Title: Mus musculus B-cell CLL/lymphoma 9-like protein (Bcl9l)

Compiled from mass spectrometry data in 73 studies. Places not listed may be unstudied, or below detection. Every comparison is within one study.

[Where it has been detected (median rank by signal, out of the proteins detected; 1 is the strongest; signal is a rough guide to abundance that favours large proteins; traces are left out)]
• cone photoreceptors	rank 290 of 1100 (1 study)
• cortical GFP-negative cells	rank 1700 of 3200 (1 study)
• B16-F10 cells	rank 2600 of 7400 (1 study)
• spinal cord neural stem cells	rank 2300 of 5400 (1 study)
• pancreatic cancer cells	rank 3000 of 7100 (1 study)
• cortical neurons	rank 2800 of 5500 (3 studies, 2200 to 6000)
• liver	rank 3100 of 6500 (6 studies, 600 to 7000)
• peritoneal mast cells	rank 2700 of 4700 (1 study)
• NIH-3T3 cells	rank 3500 of 6800 (1 study)
• muscle stem cells	rank 3500 of 6900 (1 study)
• podocytes	rank 3700 of 7400 (1 study)
• CD8+ T cells	rank 3600 of 6800 (2 studies, 3400 to 3800)
• cortical neurons (Mus musculus with West Nile virus)	rank 3200 of 4800 (1 study)
• lung adenocarcinoma cells	rank 3500 of 5500 (1 study)
• hepatoma cells	rank 4400 of 8600 (1 study)
• glomeruli	rank 4800 of 9700 (1 study)
• microglia	rank 3900 of 6700 (4 studies, 3300 to 6200)
• embryonic fibroblasts	rank 4000 of 6800 (11 studies, middle half 3800 to 4400)
• retina	rank 4300 of 7700 (1 study)
• skin fibroblasts	rank 3600 of 5400 (1 study)
• fibroblasts	rank 4400 of 7900 (1 study)
• embryo head	rank 4300 of 7400 (1 study)
• kidney tubules	rank 4100 of 6600 (1 study)
• E0771 cells	rank 4100 of 6000 (1 study)
• glomerulus	rank 4600 of 7200 (2 studies, 3500 to 5800)
• activated B cells	rank 4800 of 7800 (2 studies, 4800 to 4900)
• ML-1 cells	rank 4700 of 7100 (1 study)
• mast cells	rank 4500 of 6600 (1 study)
• primary neurons	rank 5400 of 9200 (1 study)
• ovary	rank 5000 of 7900 (1 study)
• kidney glomerulus	rank 5900 of 8800 (1 study)

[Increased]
• anti-CD40 + IL-4 (40 h) vs naive — B cells purified from lymph nodes of adult C57BL/6 mice — 1.7-fold (n=3)
• GATA-2 -77 enhancer mutant vs wild type — FACS-sorted blood progenitor cells from mice — 1.9-fold (n=3)
• early pachytene vs zygotene spermatocytes — sorted male germ cells from mouse testis — quantified only in Early pachytene (n=3)
• fluvastatin pre-treatment vs none, both LPS + IL-4 in normal medium — splenic B cells from adult C57BL/6J mice — 1.6-fold (n=4)

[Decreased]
• anti-IgM + anti-CD40 (40 h) vs naive — B cells purified from lymph nodes of adult C57BL/6 mice — 7.4-fold (n=3)
• anti-IgM + anti-CD40 + IL-4 (40 h) vs naive — B cells purified from lymph nodes of adult C57BL/6 mice — 5-fold (n=3)
• anti-IgM + IL-4 (40 h) vs naive — B cells purified from lymph nodes of adult C57BL/6 mice — 2.1-fold (n=3)
• CD3/CD28 activation for 24 h vs non-stimulated, empty vector — primary CD4+ T cells from mice transduced with an empty vector — 2-fold (n=4)
• CD3/CD28 activation for 48 h vs non-stimulated, empty vector — primary CD4+ T cells from mice transduced with an empty vector — 2.9-fold (n=4)
• CD3/CD28 stimulation for 48 h vs not stimulated, Foxk1 knockout — CD8+ T cells from wild-type mice — 3.6-fold (n=4)
• NMDA-induced chemical LTD vs untreated — primary cortical neurons cultured from E16.5 C57BL/6 mouse embryos — 1.4-fold (n=4)
• Elp3 knockout vs control, both DMSO — mouse EPP2 pancreatic cancer cells with doxycycline-induced Cas9 — 1.7-fold (n=5)
• Elp3 knockout vs control, both with 50 nM rapamycin — mouse EPP2 pancreatic cancer cells with doxycycline-induced Cas9 — 2.3-fold (n=5)
• 6-AN/Cys@ZIF-8 (24 h) vs untreated — mouse Hepa1-6 hepatoma cells — 1.8-fold (n=4)
• 4 weeks vs 1 week of age — kidney of C57BL/6J mice — 2.4-fold (n=10)
• IgE, IL-4 and IL-33 vs untreated — cultured primary mouse mast cells — 1.8-fold (n=4)
• 24 h 2D culture of primary hepatocytes vs whole liver — primary hepatocytes isolated from liver of adult male C57BL/6NTac mice and 2D-cultured vs liver of adult male C57BL/6NTac mice — 2.9-fold (n=8)
• Pkp2 conditional knockout vs control — right ventricle of mice — 1.5-fold (n=5)
• zygotene vs leptotene spermatocytes — sorted male germ cells from mouse testis — quantified only in Leptotene (n=3)

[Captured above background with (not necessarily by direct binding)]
• APEX2-CDK3 proximity labeling vs control AAV — biotin-phenol proximity-labeled streptavidin pull-downs from AAV-infected primary mouse cortical neurons — quantified only in APEX2-CDK3 (n=3)
• biotin-labelled p300 proximity pull-down vs no-biotin control — streptavidin pull-downs from mouse embryonic stem cells expressing a p300 proximity-labelling fusion — quantified only in Plus biotin (n=6)
• CLOCK pull-down vs IgG control, ZT7 — chromatin immunoprecipitates from formaldehyde-crosslinked liver of C57BL/6N mice — quantified only in CLOCK ZT7 (n=4)
• CLOCK pull-down vs IgG control, ZT4 — chromatin immunoprecipitates from formaldehyde-crosslinked lung of C57BL/6N mice — quantified only in CLOCK ZT4 (n=3)
• CLOCK pull-down vs IgG control, ZT7 — chromatin immunoprecipitates from formaldehyde-crosslinked lung of C57BL/6N mice — quantified only in CLOCK ZT7 (n=3)

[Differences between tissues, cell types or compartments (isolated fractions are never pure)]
• nucleus vs cytosol — mouse neural stem cells — quantified only in cytosol (n=4)

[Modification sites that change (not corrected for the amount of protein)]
• S1014 phosphorylation (Q67FY2): insulin stimulation vs no insulin, both untreated — 3T3-L1 adipocytes differentiated in culture from fibroblasts — 1.5-fold higher (n=4)
• S1014 phosphorylation (Q67FY2): BVD-523 vs no inhibitor, wild-type Erk1, day 3 — mouse NIH3T3 cell clones stably expressing human Erk1 — 3.1-fold lower (n=3)
• S102 phosphorylation (Q67FY2): day 3 vs day 1 after plating, Erk1 R84H — mouse NIH3T3 cell clones stably expressing human Erk1 — 4.6-fold lower (n=3)
• S102 phosphorylation (Q67FY2): day 3 vs day 1 after plating, Erk1 R84S — mouse NIH3T3 cell clones stably expressing human Erk1 — 2-fold lower (n=3)
• S102 phosphorylation (Q67FY2): BVD-523 vs no inhibitor, Erk1 R84S, day 3 — mouse NIH3T3 cell clones stably expressing human Erk1 — 1.9-fold lower (n=3)
• S116 phosphorylation (Q67FY2): chronic insulin vs untreated, both insulin-stimulated — mouse 3T3-L1 adipocytes differentiated in culture — 2-fold higher (n=4)
• S116 phosphorylation (Q67FY2): dexamethasone vs untreated, both unstimulated — mouse 3T3-L1 adipocytes differentiated in culture — 1.8-fold higher (n=4)
• S116 phosphorylation (Q67FY2): 32 °C vs 37 °C, both in 350 mOsm/l medium — quiescent primary lung fibroblasts from mice, grown to confluence in culture — 2.2-fold lower (n=2)
• S116 phosphorylation (Q67FY2): day 3 vs day 1 after plating, wild-type Erk1 — mouse NIH3T3 cell clones stably expressing human Erk1 — 4.9-fold higher (n=3)
• S116 phosphorylation (Q67FY2): day 3 vs day 1 after plating, Erk1 R84H — mouse NIH3T3 cell clones stably expressing human Erk1 — 3.5-fold higher (n=3)
• S116 phosphorylation (Q67FY2): day 3 vs day 1 after plating, Erk1 R84S — mouse NIH3T3 cell clones stably expressing human Erk1 — 6.1-fold higher (n=3)
• S118 phosphorylation (Q67FY2): BCNU and auranofin (2 h) vs untreated, both without insulin — 3T3-L1 adipocytes differentiated in culture from fibroblasts — 1.9-fold higher (n=4)
• S118 phosphorylation (Q67FY2): insulin stimulation vs no insulin, both untreated — 3T3-L1 adipocytes differentiated in culture from fibroblasts — 2.5-fold higher (n=4)
• S118 phosphorylation (Q67FY2): LY2090314 (100 nM, 20 min) vs DMSO — mouse 3T3-L1 adipocytes differentiated in culture — 1.6-fold higher (n=4)
• S118 phosphorylation (Q67FY2): insulin (100 nM, 10 min) vs no insulin, in control cells — mouse 3T3-L1 adipocytes differentiated in culture — 1.7-fold higher (n=6)
• S118 phosphorylation (Q67FY2): insulin (100 nM, 10 min) vs no insulin, in MPQ-treated cells — mouse 3T3-L1 adipocytes differentiated in culture — 2.4-fold higher (n=4)
• S118 phosphorylation (Q67FY2): chronic insulin vs untreated, both insulin-stimulated — mouse 3T3-L1 adipocytes differentiated in culture — 1.6-fold higher (n=4)
• S118 phosphorylation (Q67FY2): 4OHT induction of cRAF-ErT2 (2 h) vs non-induced, both with DMSO — Erk1-knockout, Erk2-null mouse embryonic stem cells expressing analogue-sensitive Erk2 Q103A and inducible cRAF-ErT2 — 1.8-fold higher (n=3)
• S118 phosphorylation (Q67FY2): 1-NM-PP1 vs DMSO pretreatment, both with 4OHT induction — Erk1-knockout, Erk2-null mouse embryonic stem cells expressing analogue-sensitive Erk2 Q103A and inducible cRAF-ErT2 — 2.1-fold lower (n=3)
• S118 phosphorylation (Q67FY2): full-length Fgfr2 overexpression vs GFP — mouse NMuMG mammary epithelial cells stably expressing the indicated construct — quantified only in Fgfr2-FL (n=4)
• S121 phosphorylation (Q67FY2): insulin (100 nM, 10 min) vs no insulin, in control cells — mouse 3T3-L1 adipocytes differentiated in culture — 1.5-fold higher (n=6)
• S121 phosphorylation (Q67FY2): insulin (100 nM, 10 min) vs no insulin, in dexamethasone-treated cells — mouse 3T3-L1 adipocytes differentiated in culture — 1.8-fold higher (n=4)
• S121 phosphorylation (Q67FY2): insulin (100 nM, 10 min) vs no insulin, in MPQ-treated cells — mouse 3T3-L1 adipocytes differentiated in culture — 2.8-fold higher (n=4)
• S121 phosphorylation (Q67FY2): dexamethasone vs untreated, both insulin-stimulated — mouse 3T3-L1 adipocytes differentiated in culture — 1.6-fold higher (n=4); this study has 2 more such comparisons
• S121 phosphorylation (Q67FY2): pilocarpine-induced status epilepticus vs mock treatment, both 4 h after, diazepam given to both — hippocampus of adult male C57BL/6N mice — 1.4-fold higher (n=4)
• S121 phosphorylation (Q67FY2): 450 mOsm/l medium vs 350 mOsm/l control, both at 37 °C — quiescent primary lung fibroblasts from mice, grown to confluence in culture — 1.4-fold higher (n=2)
• S1475 phosphorylation (Q67FY2): insulin (100 nM, 10 min) vs no insulin, in control cells — mouse 3T3-L1 adipocytes differentiated in culture — 2.3-fold higher (n=6)
• S1475 phosphorylation (Q67FY2): insulin (100 nM, 10 min) vs no insulin, in dexamethasone-treated cells — mouse 3T3-L1 adipocytes differentiated in culture — 1.9-fold higher (n=4)
• S1475 phosphorylation (Q67FY2): insulin (100 nM, 10 min) vs no insulin, in MPQ-treated cells — mouse 3T3-L1 adipocytes differentiated in culture — 3.1-fold higher (n=4)
• S1475 phosphorylation (Q67FY2): insulin (100 nM, 10 min) vs no insulin, in antimycin A-treated cells — mouse 3T3-L1 adipocytes differentiated in culture — 1.7-fold higher (n=4)
• S1475 phosphorylation (Q67FY2): dexamethasone vs untreated, both unstimulated — mouse 3T3-L1 adipocytes differentiated in culture — 1.7-fold higher (n=4)
• S21 phosphorylation (Q67FY2): HBSS starvation (1 h) vs fed DMEM, in ULK1-re-expressing cells — ULK1/ULK2 double knockout mouse embryonic fibroblasts — 1.8-fold higher (n=5)
• S21 phosphorylation (Q67FY2): day 3 vs day 1 after plating, Erk1 R84H — mouse NIH3T3 cell clones stably expressing human Erk1 — 2.3-fold higher (n=3)
• S21 phosphorylation (Q67FY2): day 3 vs day 1 after plating, Erk1 R84S — mouse NIH3T3 cell clones stably expressing human Erk1 — 1.9-fold higher (n=3)
• S21 and/or S25 phosphorylation (Q67FY2): insulin (100 nM, 10 min) vs no insulin, in dexamethasone-treated cells — mouse 3T3-L1 adipocytes differentiated in culture — 1.5-fold higher (n=4)
• S21 and/or S25 phosphorylation (Q67FY2): insulin (100 nM, 10 min) vs no insulin, in MPQ-treated cells — mouse 3T3-L1 adipocytes differentiated in culture — 1.7-fold higher (n=4)
• S21 and/or S25 phosphorylation (Q67FY2): chronic insulin vs untreated, both insulin-stimulated — mouse 3T3-L1 adipocytes differentiated in culture — 1.6-fold higher (n=4)
• S25 phosphorylation (Q67FY2): Ybx1 shRNA knockdown vs non-targeting shRNA — mouse Ba/F3 pro-B cells expressing JAK2 V617F — 1.7-fold lower (n=4)
• S747 phosphorylation (Q67FY2): chronic insulin vs untreated, both insulin-stimulated — mouse 3T3-L1 adipocytes differentiated in culture — 2.6-fold higher (n=4)
• S88 phosphorylation (Q67FY2): chronic insulin vs untreated, both insulin-stimulated — mouse 3T3-L1 adipocytes differentiated in culture — 1.9-fold higher (n=4)
• S88 phosphorylation (Q67FY2): Ybx1 shRNA knockdown vs non-targeting shRNA — mouse Ba/F3 pro-B cells expressing JAK2 V617F — 1.7-fold lower (n=4)
• S912 phosphorylation (Q67FY2): insulin stimulation vs no insulin, both untreated — 3T3-L1 adipocytes differentiated in culture from fibroblasts — 5.1-fold higher (n=4)
• S923 phosphorylation (Q67FY2): chronic insulin vs untreated, both insulin-stimulated — mouse 3T3-L1 adipocytes differentiated in culture — 3.3-fold higher (n=4)
• S931 phosphorylation (Q67FY2): insulin (100 nM, 10 min) vs no insulin, in control cells — mouse 3T3-L1 adipocytes differentiated in culture — 2.8-fold lower (n=6)
• S931 phosphorylation (Q67FY2): insulin (100 nM, 10 min) vs no insulin, in TNF-treated cells — mouse 3T3-L1 adipocytes differentiated in culture — 1.6-fold lower (n=4)
• S931 phosphorylation (Q67FY2): insulin (100 nM, 10 min) vs no insulin, in MPQ-treated cells — mouse 3T3-L1 adipocytes differentiated in culture — 2.1-fold lower (n=4)
• S931 phosphorylation (Q67FY2): insulin (100 nM, 10 min) vs no insulin, in antimycin A-treated cells — mouse 3T3-L1 adipocytes differentiated in culture — 1.6-fold lower (n=4); this study has 3 more such comparisons
• S939 phosphorylation (Q67FY2): insulin stimulation vs no insulin, both untreated — 3T3-L1 adipocytes differentiated in culture from fibroblasts — 1.9-fold higher (n=4)
• S939 phosphorylation (Q67FY2): insulin (100 nM, 10 min) vs no insulin, in control cells — mouse 3T3-L1 adipocytes differentiated in culture — 6.1-fold higher (n=6)
• S939 phosphorylation (Q67FY2): insulin (100 nM, 10 min) vs no insulin, in dexamethasone-treated cells — mouse 3T3-L1 adipocytes differentiated in culture — 4.8-fold higher (n=4)
• S939 phosphorylation (Q67FY2): insulin (100 nM, 10 min) vs no insulin, in MPQ-treated cells — mouse 3T3-L1 adipocytes differentiated in culture — 9.8-fold higher (n=4)
• S939 phosphorylation (Q67FY2): insulin (100 nM, 10 min) vs no insulin, in antimycin A-treated cells — mouse 3T3-L1 adipocytes differentiated in culture — 3.8-fold higher (n=4); this study has 2 more such comparisons
• S939 phosphorylation (Q67FY2): EPO vs untreated, wild-type JAK2 — mouse Ba/F3 pro-B cells expressing JAK2 — 2.4-fold higher (n=4)
• S944 phosphorylation (Q67FY2): insulin stimulation vs no insulin, both untreated — 3T3-L1 adipocytes differentiated in culture from fibroblasts — 2.3-fold higher (n=4)
• S944 phosphorylation (Q67FY2): insulin (100 nM, 10 min) vs no insulin, in control cells — mouse 3T3-L1 adipocytes differentiated in culture — 5.5-fold higher (n=6)
• S944 phosphorylation (Q67FY2): insulin (100 nM, 10 min) vs no insulin, in MPQ-treated cells — mouse 3T3-L1 adipocytes differentiated in culture — 7.4-fold higher (n=4)
• S944 phosphorylation (Q67FY2): chronic insulin vs untreated, both insulin-stimulated — mouse 3T3-L1 adipocytes differentiated in culture — 1.7-fold lower (n=4)
• S944 phosphorylation (Q67FY2): dexamethasone vs untreated, both unstimulated — mouse 3T3-L1 adipocytes differentiated in culture — 2.4-fold higher (n=4)
• S944 phosphorylation (Q67FY2): JAK2 V617F vs wild-type JAK2, both untreated — mouse Ba/F3 pro-B cells expressing JAK2 — 2.5-fold higher (n=4)
• S944 phosphorylation (Q67FY2): EPO vs untreated, wild-type JAK2 — mouse Ba/F3 pro-B cells expressing JAK2 — 2.6-fold higher (n=4)
• S951 phosphorylation (Q67FY2): insulin stimulation vs no insulin, both untreated — 3T3-L1 adipocytes differentiated in culture from fibroblasts — 3.5-fold higher (n=4)
• S951 phosphorylation (Q67FY2): insulin (100 nM, 10 min) vs no insulin, in control cells — mouse 3T3-L1 adipocytes differentiated in culture — 6.1-fold higher (n=6)
• S951 phosphorylation (Q67FY2): insulin (100 nM, 10 min) vs no insulin, in dexamethasone-treated cells — mouse 3T3-L1 adipocytes differentiated in culture — 4.5-fold higher (n=4)
• S951 phosphorylation (Q67FY2): insulin (100 nM, 10 min) vs no insulin, in TNF-treated cells — mouse 3T3-L1 adipocytes differentiated in culture — 3.5-fold higher (n=4)
• S951 phosphorylation (Q67FY2): insulin (100 nM, 10 min) vs no insulin, in MPQ-treated cells — mouse 3T3-L1 adipocytes differentiated in culture — 9.3-fold higher (n=4); this study has 2 more such comparisons
• S951 phosphorylation (Q67FY2): HBSS starvation (1 h) vs fed DMEM, in ULK1-re-expressing cells — ULK1/ULK2 double knockout mouse embryonic fibroblasts — 1.7-fold lower (n=5)
• S951 phosphorylation (Q67FY2): 30 min of epiblast-like cell induction vs untreated — mouse embryonic stem cells (E14TG2a) differentiated towards epiblast-like cells — 4.2-fold higher (n=4)
• S956 phosphorylation (Q67FY2): BCNU and auranofin (2 h) vs untreated, both stimulated with insulin — 3T3-L1 adipocytes differentiated in culture from fibroblasts — 1.5-fold higher (n=4)
• S956 phosphorylation (Q67FY2): insulin stimulation vs no insulin, both untreated — 3T3-L1 adipocytes differentiated in culture from fibroblasts — 7.1-fold higher (n=4)
• S956 phosphorylation (Q67FY2): HBSS starvation (1 h) vs fed DMEM, in ULK1-re-expressing cells — ULK1/ULK2 double knockout mouse embryonic fibroblasts — 2.6-fold lower (n=5)
• S972 phosphorylation (Q67FY2): insulin stimulation vs no insulin, both untreated — 3T3-L1 adipocytes differentiated in culture from fibroblasts — 3.4-fold higher (n=4)
• S972 phosphorylation (Q67FY2): insulin (100 nM, 10 min) vs no insulin, in MPQ-treated cells — mouse 3T3-L1 adipocytes differentiated in culture — 5.5-fold higher (n=4)
• S972 phosphorylation (Q67FY2): JAK2 V617F vs wild-type JAK2, both untreated — mouse Ba/F3 pro-B cells expressing JAK2 — 2.8-fold higher (n=4)
• S972 phosphorylation (Q67FY2): ruxolitinib and EPO vs EPO alone, wild-type JAK2 — mouse Ba/F3 pro-B cells expressing JAK2 — 1.9-fold lower (n=4)
• S972 phosphorylation (Q67FY2): Ybx1 shRNA knockdown vs non-targeting shRNA — mouse Ba/F3 pro-B cells expressing JAK2 V617F — 2.6-fold lower (n=4)
• S972 phosphorylation (Q67FY2): HBSS starvation (1 h) vs fed DMEM, in ULK1-re-expressing cells — ULK1/ULK2 double knockout mouse embryonic fibroblasts — 2-fold lower (n=5)
• S984 phosphorylation (Q67FY2): insulin stimulation vs no insulin, both untreated — 3T3-L1 adipocytes differentiated in culture from fibroblasts — 1.8-fold lower (n=4)
• S984 phosphorylation (Q67FY2): insulin (100 nM, 10 min) vs no insulin, in control cells — mouse 3T3-L1 adipocytes differentiated in culture — 3.7-fold lower (n=6)
• S984 phosphorylation (Q67FY2): chronic insulin vs untreated, both insulin-stimulated — mouse 3T3-L1 adipocytes differentiated in culture — 11-fold higher (n=4)
• S984 phosphorylation (Q67FY2): TNF vs untreated, both insulin-stimulated — mouse 3T3-L1 adipocytes differentiated in culture — 2.6-fold higher (n=4)
• S984 phosphorylation (Q67FY2): antimycin A vs untreated, both insulin-stimulated — mouse 3T3-L1 adipocytes differentiated in culture — 2.8-fold higher (n=4)
• S984 phosphorylation (Q67FY2): ruxolitinib and EPO vs EPO alone, wild-type JAK2 — mouse Ba/F3 pro-B cells expressing JAK2 — 2.2-fold higher (n=4)
• S988 phosphorylation (Q67FY2): insulin (100 nM, 10 min) vs no insulin, in MPQ-treated cells — mouse 3T3-L1 adipocytes differentiated in culture — 12-fold lower (n=4)
• S988 phosphorylation (Q67FY2): chronic insulin vs untreated, both insulin-stimulated — mouse 3T3-L1 adipocytes differentiated in culture — 4.1-fold higher (n=4)
• T129 phosphorylation (Q67FY2): insulin stimulation vs no insulin, both untreated — 3T3-L1 adipocytes differentiated in culture from fibroblasts — 1.5-fold lower (n=4)
• T129 phosphorylation (Q67FY2): insulin (100 nM, 10 min) vs no insulin, in dexamethasone-treated cells — mouse 3T3-L1 adipocytes differentiated in culture — 1.5-fold lower (n=4)
• T129 phosphorylation (Q67FY2): chronic insulin vs untreated, both insulin-stimulated — mouse 3T3-L1 adipocytes differentiated in culture — 2.6-fold higher (n=4)
• T129 phosphorylation (Q67FY2): day 3 vs day 1 after plating, wild-type Erk1 — mouse NIH3T3 cell clones stably expressing human Erk1 — 2-fold higher (n=3)
• T129 phosphorylation (Q67FY2): BVD-523 vs no inhibitor, wild-type Erk1, day 3 — mouse NIH3T3 cell clones stably expressing human Erk1 — 2.9-fold lower (n=3)
• T954 phosphorylation (Q67FY2): insulin stimulation vs no insulin, both untreated — 3T3-L1 adipocytes differentiated in culture from fibroblasts — 2.8-fold higher (n=4)
• T954 phosphorylation (Q67FY2): insulin (100 nM, 10 min) vs no insulin, in control cells — mouse 3T3-L1 adipocytes differentiated in culture — 6.7-fold higher (n=6)
• T954 phosphorylation (Q67FY2): insulin (100 nM, 10 min) vs no insulin, in dexamethasone-treated cells — mouse 3T3-L1 adipocytes differentiated in culture — 4.4-fold higher (n=4)
• T954 phosphorylation (Q67FY2): insulin (100 nM, 10 min) vs no insulin, in TNF-treated cells — mouse 3T3-L1 adipocytes differentiated in culture — 3.5-fold higher (n=4)
• T954 phosphorylation (Q67FY2): insulin (100 nM, 10 min) vs no insulin, in MPQ-treated cells — mouse 3T3-L1 adipocytes differentiated in culture — 10-fold higher (n=4); this study has 2 more such comparisons
• T954 phosphorylation (Q67FY2): ruxolitinib and EPO vs EPO alone, wild-type JAK2 — mouse Ba/F3 pro-B cells expressing JAK2 — 3.3-fold lower (n=4)
• T954 phosphorylation (Q67FY2): HBSS starvation (1 h) vs fed DMEM, in ULK1-re-expressing cells — ULK1/ULK2 double knockout mouse embryonic fibroblasts — 1.6-fold lower (n=5)
• T986 phosphorylation (Q67FY2): insulin (100 nM, 10 min) vs no insulin, in dexamethasone-treated cells — mouse 3T3-L1 adipocytes differentiated in culture — 2.5-fold lower (n=4)